Scn3b, Sodium channel regulatory subunit beta-3 in Mus musculus [Q8BHK2]

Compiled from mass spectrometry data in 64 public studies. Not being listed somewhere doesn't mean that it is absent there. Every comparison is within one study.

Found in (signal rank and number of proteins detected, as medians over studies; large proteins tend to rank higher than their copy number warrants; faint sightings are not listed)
- cortex — #1800 of 6700 (1 study)
- lung — #1800 of 6800 (8 studies, middle half 1400 to 2600)
- cerebrospinal fluid — #1300 of 2200 (1 study)
- cerebral cortex — #2400 of 7000 (5 studies, 690 to 5600)
- hypothalamus — #2400 of 6700 (4 studies, 2000 to 4600)
- nucleus accumbens — #2200 of 5400 (1 study)
- hippocampal neurons — #2800 of 7300 (2 studies, 2400 to 3100)
- hippocampus — #2900 of 6700 (11 studies, middle half 2300 to 3200)
- striatum — #3000 of 7200 (4 studies, 2400 to 5100)
- thalamus — #3700 of 8800 (1 study)
- brain — #3300 of 6600 (16 studies, middle half 2700 to 4200)
- cultured hippocampal neurons — #2900 of 4400 (1 study)
- prefrontal cortex — #3300 of 5100 (3 studies, 2800 to 4200)
- cortical neurons — #3900 of 6900 (3 studies, 3300 to 5700)
- corpus callosum — #3500 of 5100 (2 studies, 2900 to 4000)
- sciatic nerve — #3900 of 5800 (2 studies, 2800 to 5000)
- dorsal root ganglion — #4700 of 7600 (2 studies, 2900 to 6500)
- cerebellum — #4600 of 6900 (1 study)
- spinal cord — #4800 of 6900 (1 study)

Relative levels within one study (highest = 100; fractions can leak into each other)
- cerebral cortex 100, hippocampus 86, cerebellum 38
- lung 100, brain 43
- olfactory bulb 100, striatum 61, hippocampus 61, frontal cortex 60, down to septum 53

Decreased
- 4 weeks vs 1 week of age, in brain of C57BL/6J mice: 1.7-fold (n=9)

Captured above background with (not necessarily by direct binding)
- anti-IgLON5 antibody-induced IgLON5 cluster proximity labeling vs control IgG labeling, in primary hippocampal neurons from wild-type neonatal mice cultured to DIV12, biotinylated by antibody-guided proximity labeling: quantified only in anti-IgLON5 (n=4)
- APEX2 labeling vs APEX2-negative control, in streptavidin pull-downs from medial forebrain bundle of adult mice with APEX2 expressed in dopaminergic neurons: quantified only in MFB APEX2 (n=4)

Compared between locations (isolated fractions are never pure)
- cerebellum vs hippocampus, males, in Mus musculus synaptic membranes: quantified only in hippocampus male (n=4)
- lung vs liver, ZT7, in Mus musculus nuclear extract: quantified only in Lung ZT7 (n=3)
- lung vs liver, ZT10, in Mus musculus nuclear extract: quantified only in Lung ZT10 (n=3)